# Syntaxin-18 (Stx18), Rattus norvegicus

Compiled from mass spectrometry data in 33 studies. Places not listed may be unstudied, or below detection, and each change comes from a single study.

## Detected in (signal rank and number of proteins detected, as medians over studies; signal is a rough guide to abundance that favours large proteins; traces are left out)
* spermatids; rank 1500 of 4200 (1 study)
* spermatocytes; rank 1600 of 4300 (1 study)
* neurointermediate lobe of pituitary; rank 2600 of 7400 (2 studies)
* spinal cord; rank 2500 of 6600 (3 studies, 1900 to 4500)
* submandibular gland; rank 2100 of 4700 (1 study)
* cardiac fibroblasts; rank 1700 of 2800 (1 study)
* nucleus accumbens; rank 2500 of 5900 (2 studies, 2000 to 3100)
* glomerulus; rank 2700 of 6200 (1 study)
* testis; rank 1900 of 2900 (3 studies, 1800 to 1900)
* liver; rank 2300 of 4100 (4 studies, 630 to 3000)
* kidney tubules; rank 2900 of 5900 (1 study)
* heart; rank 3100 of 6500 (2 studies, 2900 to 3300)
* lung; rank 3400 of 7600 (2 studies, 3000 to 3800)
* cardiomyocytes; rank 3100 of 5500 (1 study)
* cultured neuronal cells; rank 3300 of 6300 (1 study)
* lateral septum; rank 2600 of 3800 (1 study)
* left atrium; rank 3200 of 5600 (1 study)
* kidney; rank 3800 of 7300 (3 studies, 2800 to 4600)
* right atrium; rank 3500 of 5700 (1 study)
* NR8383 cells; rank 3600 of 6000 (1 study)
* cortical neurons; rank 3200 of 4700 (1 study)
* heart primordium; rank 4200 of 7200 (1 study)
* primitive heart tube; rank 4200 of 7100 (1 study)
* left ventricle; rank 3800 of 5400 (1 study)
* bone marrow mesenchymal stromal cells; rank 4600 of 7300 (1 study)
* INS-1E cells; rank 5900 of 10000 (1 study)

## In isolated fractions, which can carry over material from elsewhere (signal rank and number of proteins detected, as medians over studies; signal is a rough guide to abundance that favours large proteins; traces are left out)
* L6 myoblasts, membranes; rank 670 of 6200 (1 study)

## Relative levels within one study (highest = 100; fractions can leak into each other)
* testis 100, kidney 55, lung 47, skeletal muscle 32

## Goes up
* liver of adult female Wistar rats | pregnancy (day 18 of gestation) vs non-pregnant | 1.6× (n=7)

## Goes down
* membrane-enriched fraction of rat L6 myoblast cell line differentiated into myotubes | 7-day myotubes vs undifferentiated myoblasts | 1.4× (n=3)

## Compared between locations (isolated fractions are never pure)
* Rattus norvegicus | cardiac fibroblasts vs cardiomyocytes | 2.3× higher (n=3)
* Rattus norvegicus INS-1E cells | membrane fraction vs total lysate | 1.8× higher (n=3)
* Rattus norvegicus | testis vs kidney | 1.9× higher (n=4)

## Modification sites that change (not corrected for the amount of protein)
* S190 phosphorylation (Q68FW4): differentiated rat L6 myotubes | thapsigargin vs untreated | 3.7× higher (n=4)